Title: Tmub2 (Transmembrane and ubiquitin-like domain-containing protein 2), Mus musculus

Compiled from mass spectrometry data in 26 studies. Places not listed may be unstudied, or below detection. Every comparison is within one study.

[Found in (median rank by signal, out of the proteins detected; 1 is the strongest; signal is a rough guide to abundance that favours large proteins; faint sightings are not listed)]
- hepatoma cells  #4200 of 8600 (1 study)
- MIN6 cells  #4300 of 8300 (1 study)
- peritoneal macrophages  #4100 of 6800 (1 study)
- pelvis  #4000 of 6100 (1 study)
- cortical neurons  #5000 of 8600 (1 study)
- microglia  #5000 of 8300 (2 studies, 4800 to 5200)
- pancreas  #5000 of 7400 (2 studies, 4500 to 5500)
- spinal cord stem cell cultures  #5200 of 7700 (1 study)
- embryonic fibroblasts  #5700 of 8800 (1 study)
- liver  #5500 of 7900 (5 studies, 3200 to 6200)
- kidney  #7200 of 11000 (1 study)

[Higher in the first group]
- primary B cells from mouse lymph nodes; activated vs naive: quantified only in Activated control (n=3)
- B cells purified from lymph nodes of adult C57BL/6 mice; anti-IgM + IL-4 (40 h) vs naive: quantified only in IgM + IL-4 (n=3)
- liver of male C57BL/6 mice; CCl4 vs olive oil control: 1.4x (n=3)
- quiescent primary lung fibroblasts from mice, grown to confluence in culture; 450 mOsm/l medium vs 350 mOsm/l control, both at 37 °C: 1.3x (n=2)
- CD11b-positive microglia isolated from cerebrum of mice; APP NL-G-F knock-in vs wild type, 12 months old: 1.7x (n=3)
- RAW264.7-Dox-Cas9 mouse macrophage cells with Cas9 induced by doxycycline; Psmb7 knockout vs ROSA control knockout, both stimulated with LPS: 2.7x (n=3)

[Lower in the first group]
- mouse embryonic fibroblasts with wild-type eIF2α (S/S); 200 nM halofuginone (5 h) vs untreated, in eIF2α S/S cells: 1.4x (n=2)
- mouse embryonic fibroblasts with non-phosphorylatable eIF2α (S51A, A/A); 200 nM halofuginone (5 h) vs untreated, in eIF2α A/A cells: 1.4x (n=2)
- liver of male C57BL/6 mice; NPLC0393 vs no NPLC0393, both with CCl4: 1.7x (n=3)
- sorted male germ cells from mouse testis; round spermatids vs late diplotene spermatocytes: 1.9x (n=3)
- spleen of C57BL/6J mice; 4 weeks vs 1 week of age: 2.2x (n=10)

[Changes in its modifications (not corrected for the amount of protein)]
- S113 phosphorylation (Q3V209): mouse 3T3-L1 adipocytes differentiated in culture; insulin (100 nM, 10 min) vs no insulin, in dexamethasone-treated cells: quantified only in dex insulin (n=4)
- S113 phosphorylation (Q3V209): mouse 3T3-L1 adipocytes differentiated in culture; dexamethasone vs untreated, both insulin-stimulated: 2.5x lower (n=4)
- S113 phosphorylation (Q3V209): mouse Ba/F3 pro-B cells expressing JAK2; JAK2 V617F vs wild-type JAK2, both untreated: quantified only in WT untreated (n=4)
- S113 phosphorylation (Q3V209): mouse Ba/F3 pro-B cells expressing JAK2; EPO vs untreated, wild-type JAK2: quantified only in WT untreated (n=4)